## Arabidopsis thaliana At4g34412 At4g34412

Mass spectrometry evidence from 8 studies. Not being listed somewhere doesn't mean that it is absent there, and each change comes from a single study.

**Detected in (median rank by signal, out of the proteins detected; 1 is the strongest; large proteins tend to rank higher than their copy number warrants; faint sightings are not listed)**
whole plant — rank 1900 of 7700 (2 studies, 1000 to 2800)
seedling — rank 3400 of 6100 (3 studies, 3200 to 4000)
root — rank 4500 of 7100 (2 studies, 4500 to 4600)

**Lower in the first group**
carbon starvation vs control with carbon — Arabidopsis thaliana Col-0 plants — 1.8x (n=4)
carbon starvation vs control with carbon, in atg7 knockout — Arabidopsis thaliana plants — 1.8x (n=4)
carbon starvation vs control with carbon, in atg8 nine-gene mutant — Arabidopsis thaliana plants — 1.6x (n=4)

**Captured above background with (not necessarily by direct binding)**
CASP1-TurboID vs plasma membrane TurboID (SYP122) — streptavidin pull-downs from roots of Arabidopsis thaliana seedlings fed biotin — quantified only in CASP1-TurboID (n=3)